== Brain mitochondrial carrier protein 1 (SLC25A14) in Homo sapiens ==

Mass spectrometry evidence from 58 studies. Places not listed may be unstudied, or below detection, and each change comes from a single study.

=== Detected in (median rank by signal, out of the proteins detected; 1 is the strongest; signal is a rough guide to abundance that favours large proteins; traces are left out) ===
- sperm	rank 2100 of 5000 (3 studies, 2000 to 3300)
- Flp-In T-REx 293 cells	rank 2700 of 8300 (1 study)
- temporal cortex	rank 2400 of 4800 (2 studies, 2300 to 2500)
- MIA PaCa-2 cells	rank 3400 of 8600 (1 study)
- HAP1 cells	rank 3600 of 9000 (2 studies, 1700 to 5500)
- substantia nigra	rank 2900 of 5200 (1 study)
- iPSC-derived dopaminergic neurons	rank 3800 of 8800 (1 study)
- iPSC-derived neurons	rank 3600 of 6900 (3 studies, 3400 to 4500)
- T-REx-293 cells	rank 4100 of 8900 (1 study)
- HEK293 cells	rank 3800 of 7500 (5 studies, 3200 to 5100)
- HEK293 Flp-In cells	rank 4200 of 8400 (1 study)
- perirhinal cortex	rank 3300 of 4900 (1 study)
- CA1 region of hippocampus	rank 3500 of 5300 (1 study)
- induced neurons	rank 4400 of 8100 (2 studies, 4300 to 4400)
- hippocampal graft (Homo sapiens with Mus musculus)	rank 4200 of 7600 (1 study)
- 2-cell embryo	rank 3800 of 6100 (1 study)
- SW1463 cells	rank 4600 of 8600 (1 study)
- prefrontal cortex	rank 4800 of 8500 (1 study)
- Huh7 cells	rank 4700 of 7600 (1 study)
- germinal vesicle oocytes	rank 4200 of 6000 (1 study)
- pancreatic islets	rank 4600 of 6900 (1 study)
- Huh7 cells (Homo sapiens with Severe acute respiratory syndrome coronavirus 2)	rank 4900 of 7600 (1 study)
- HepG2 cells	rank 5500 of 8900 (2 studies, 5100 to 5900)
- CD4+ T cells	rank 5200 of 7700 (1 study)
- SH-SY5Y cells	rank 5700 of 9400 (1 study)
- HEK293T cells	rank 5100 of 7500 (4 studies, 3200 to 5800)
- 293T cells	rank 5200 of 7600 (1 study)
- MCF7 cells	rank 5500 of 8600 (1 study)
- 293T cells (Homo sapiens with Severe acute respiratory syndrome coronavirus 2)	rank 5200 of 7600 (1 study)
- PC-3 cells	rank 5800 of 9000 (1 study)
- iPSC-derived neural cells	rank 5600 of 8300 (1 study)
- SK-MEL-2 cells	rank 5600 of 8000 (1 study)
- HT-1080 cells	rank 5600 of 8200 (1 study)
- NCI-H660 cells	rank 6300 of 9500 (1 study)
- Merkel cell carcinoma xenograft tumor (Homo sapiens with Mus musculus)	rank 7500 of 11000 (1 study)

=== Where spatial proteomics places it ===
- mitochondrion	NCI-H1568 cells, NCI-H1975 cells, Flp-In 293 cells, HEK293 cells
- mitochondrial membrane	MCF7 cells, U251 cells

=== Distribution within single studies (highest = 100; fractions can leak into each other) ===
- BT-549 cells 100, LCC2 cells 53, HCC1569 cells 48, HCC1954 cells 47, down to HCC1937 cells 32
- BT-549 cells 100, HCC2157 cells 59, MDA-MB-468 cells 54, MDA-MB-453 cells 49, down to SUM185PE cells 32
- Kasumi-10 cells 100, LC4-1 cells 89, Kasumi-9 cells 76, A3 cells 70, down to MOLT-13 cells 38

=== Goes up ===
- 10-week cortical organoids differentiated from human induced pluripotent stem cells vs human induced pluripotent stem cells (UCLiOO017-A-1 line) | cortical organoids (IDMA medium) vs undifferentiated iPSCs | quantified only in IDMA organoid (n=3)
- 10-week cortical organoids differentiated from human induced pluripotent stem cells vs human induced pluripotent stem cells (UCLiOO017-A-1 line) | cortical organoids (BrainPhys medium) vs undifferentiated iPSCs | quantified only in BrainPhys organoid (n=3)
- human HEK293T cells | chronic heat stress 39 °C for 1 day vs 37 °C, wild type | 2.3x (n=3)
- human hiPSC-derived Ngn2-induced neurons vs human hiPSCs | Ngn2-induced neurons (18 days) vs hiPSCs | 53x (n=2)
- H9 human embryonic stem cells differentiating into induced neurons by NGN2 induction | day 4 vs day 0 of neuronal differentiation | 1.9x (n=2)
- H9 human embryonic stem cells differentiating into induced neurons by NGN2 induction | day 6 vs day 0 of neuronal differentiation | 2.4x (n=2)
- H9 human embryonic stem cells differentiating into induced neurons by NGN2 induction | day 8 vs day 0 of neuronal differentiation | 3.2x (n=2)
- H9 human embryonic stem cells differentiating into induced neurons by NGN2 induction | day 10 vs day 0 of neuronal differentiation | 3.7x (n=2)
- H9 human embryonic stem cells differentiating into induced neurons by NGN2 induction | day 12 vs day 0 of neuronal differentiation | 3.7x (n=2)
- human iPSC-derived cells carrying doxycycline-inducible NGN2, cultured feeder-free | day 7 of neuronal induction vs undifferentiated iPSCs | 3.3x (n=3)
- human iPSC-derived cells carrying doxycycline-inducible NGN2, cultured feeder-free | day 14 of neuronal induction vs undifferentiated iPSCs | 5.4x (n=3)
- human KOLF2.1J iPSCs differentiated into neurons in culture | day 7 of neuronal differentiation vs undifferentiated iPSCs | 2.9x (n=5)
- human KOLF2.1J iPSCs differentiated into neurons in culture | day 10 of neuronal differentiation vs undifferentiated iPSCs | 3.4x (n=5)
- human KOLF2.1J iPSCs differentiated into neurons in culture | day 14 of neuronal differentiation vs undifferentiated iPSCs | 5.4x (n=5)
- human KOLF2.1J iPSCs differentiated into neurons in culture | day 21 of neuronal differentiation vs undifferentiated iPSCs | 7.3x (n=5)
- human KOLF2.1J iPSCs differentiated into neurons in culture | day 28 of neuronal differentiation vs undifferentiated iPSCs | 6.6x (n=5)
- human MEL202 uveal melanoma cells with SF3B1 R625G mutation | talazoparib (50 nM, 48 h) vs DMSO | 1.3x (n=3)
- human PANC-1 pancreatic cancer cells | RMC-7977 (168 h) vs DMSO | 2.5x (n=3)

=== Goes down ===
- laser-microdissected epithelial cells from human fallopian tube lesions and high-grade serous carcinoma | STIL vs FOXJ1-negative epithelium | 2.6x (n=8)

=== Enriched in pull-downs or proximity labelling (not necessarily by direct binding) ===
- anti-FLAG pull-downs from human Flp-In T-REx HEK293 cells inducibly expressing V5-FLAG-tagged GCase or empty vector | wild-type GCase pull-down vs empty vector control | 4.5x (n=2)
- anti-FLAG pull-downs from human Flp-In T-REx HEK293 cells inducibly expressing V5-FLAG-tagged GCase or empty vector | E326K GCase pull-down vs empty vector control | 5.2x (n=2)
- anti-FLAG pull-downs from human Flp-In T-REx HEK293 cells inducibly expressing V5-FLAG-tagged GCase or empty vector | L444P GCase pull-down vs empty vector control | 4.1x (n=2)

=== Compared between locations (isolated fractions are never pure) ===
- extracellular vesicles isolated by density gradient from postmortem brain tissue of individuals with Alzheimer's disease | density fraction 7 (mitochondria-enriched EVs) vs fraction 4 (endo-lysosomal-enriched EVs) | 2x higher (n=8)